**Human fasting blood plasma metabolites in treatment-resistant depression before electroconvulsive therapy, ECT non-responders (positive-mode LC-MS)**

Adults with treatment-resistant major depression or bipolar depression gave morning fasting EDTA plasma immediately before their first electroconvulsive therapy (ECT) session, and were later judged not to have responded to treatment. The plasma was profiled by untargeted reversed-phase LC-MS in positive ion mode, which detects amino acids, acylcarnitines, choline lipids and sterols well.

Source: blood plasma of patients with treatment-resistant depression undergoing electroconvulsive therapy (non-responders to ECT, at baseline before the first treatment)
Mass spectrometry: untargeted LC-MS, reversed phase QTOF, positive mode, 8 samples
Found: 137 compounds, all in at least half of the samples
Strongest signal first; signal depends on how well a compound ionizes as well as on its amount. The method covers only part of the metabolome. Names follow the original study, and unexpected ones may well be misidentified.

Norleucine or Leucine
Isoleucine
Tryptophan
Valine
LPC 16:0
Tyrosine: seen in 5 of 8
Uric acid
Methionine
1-Methylxanthine
Proline
Carnitine
Glycerophosphocholine
5-Aminovaleric acid
Glucose
Fructose
5-Oxoproline
myo-Inositol
Lathosterol
Cholesterol
Normetanephrine
Kynurenine
Theobromine: seen in 7 of 8
Pipecolic acid: seen in 5 of 8
Caffeine: seen in 6 of 8
Theophylline: seen in 6 of 8
Hypoxanthine
Citric acid
CAR 4:0 (tentative)
Betaine
Phenylalanine
Paraxanthine: seen in 6 of 8
CAR 5:0 (tentative)
Cortisol
MG 18:1
CAR 5:0;O2 (tentative)
Hippuric acid
1-Methyladenosine
N-Acetylserine
CAR 18:1 (tentative)
LPE 18:0
LPC 20:0: seen in 7 of 8
CAR 3:0 (tentative): seen in 6 of 8
CAR 10:0 (tentative)
alpha-Tocopherol
Glutamic acid
Glycochenodeoxycholic acid
Pantothenic acid
Lysine
CAR 16:0
PC 16:0_18:0
Indole-3-acetic acid: seen in 5 of 8
3-Methoxy-4-hydroxyphenylglycol: seen in 7 of 8
Histidine: seen in 7 of 8
Purine: seen in 4 of 8
CAR 8:0 (tentative)
CAR 10:1 (tentative)
N-Acetylalanine: seen in 6 of 8
Spermidine
Threonine: seen in 5 of 8
CAR 8:1 (tentative)
CAR 18:2 (tentative)
Nicotinamide: seen in 4 of 8
Deoxycholic acid: seen in 6 of 8
Ursodeoxycholic acid: seen in 6 of 8
Oleic acid
4-Acetamidobutanoic acid: seen in 5 of 8
Uridine
CAR 18:0 (tentative)
1-Aminocyclopropanecarboxylic acid: seen in 4 of 8
3-Methoxytyrosine
Arginine: seen in 7 of 8
Biliverdin
Elaidic acid
cis-Vaccenic acid
CAR 12:1 (tentative): seen in 7 of 8
3-Hydroxybenzaldehyde
5'-Methylthioadenosine
CAR 12:0: seen in 7 of 8
CAR 14:1 (tentative): seen in 7 of 8
alpha-Linolenic acid or gamma-Linolenic acid: seen in 6 of 8
CAR 6:0 (tentative): seen in 7 of 8
Kynurenic acid: seen in 7 of 8
Phosphocholine: seen in 7 of 8
Azelaic acid: seen in 6 of 8
Urocanic acid: seen in 5 of 8
Ornithine
N-Methylglutamic acid: seen in 5 of 8
Methyl indole-3-acetate
Sphingosine
Cortisone
Thyroxine
Serine: seen in 7 of 8
Sarcosine or beta-Alanine: seen in 5 of 8
CAR 16:1 (tentative): seen in 7 of 8
Choline
Deoxyguanosine: seen in 7 of 8
Adenosine: seen in 7 of 8
CAR 14:2 (tentative): seen in 6 of 8
CAR 14:0 (tentative): seen in 7 of 8
S-Adenosylhomocysteine
CAR 20:3 (tentative): seen in 7 of 8
AMP: seen in 4 of 8
1-Methylhistidine: seen in 6 of 8
Spermine
3-Aminoisobutyric acid: seen in 4 of 8
Sphinganine
MG 14:0: seen in 7 of 8
gamma-Glutamylcysteine: seen in 5 of 8
N-Acetylmethionine: seen in 6 of 8
Suberic acid: seen in 6 of 8
Corticosterone: seen in 7 of 8
Acetaminophen: seen in 4 of 8
Debrisoquine
11-Deoxycortisol: seen in 7 of 8
Cinchoninic acid: seen in 4 of 8
Glycocholic acid: seen in 6 of 8
Desmosterol: seen in 5 of 8
trans-4-Hydroxyproline or Hydroxyproline or 5-Aminolevulinic acid: seen in 4 of 8
N-Cyclohexylformamide: seen in 6 of 8
Melibiose: seen in 6 of 8
Sucrose: seen in 6 of 8
Lactose: seen in 6 of 8
Palatinose: seen in 6 of 8
Cellobiose: seen in 6 of 8
Maltose: seen in 6 of 8
Cholic acid: seen in 4 of 8
2-Hydroxyquinoline: seen in 5 of 8
Phosphoethanolamine: seen in 4 of 8
Estrone: seen in 6 of 8
Nonanoic acid: seen in 4 of 8
4-Hydroxyphenyllactic acid: seen in 5 of 8
Raffinose: seen in 5 of 8
Acetoacetic acid: seen in 4 of 8
3-Hydroxyanthranilic acid: seen in 4 of 8
Pimelic acid or 3-Methyladipic acid: seen in 4 of 8
Lanosterol: seen in 4 of 8
Xanthosine: seen in 4 of 8

Branched-chain and aromatic amino acids, including leucine, isoleucine, tryptophan, valine and tyrosine, lead the list, together with lysophosphatidylcholine 16:0, as expected for plasma. Isomers are often not resolved, so the valine and norvaline entries and the glucose and fructose entries may each stem from shared signals. Many of the acylcarnitine assignments are marked tentative, and caffeine, theobromine and paraxanthine come from the diet.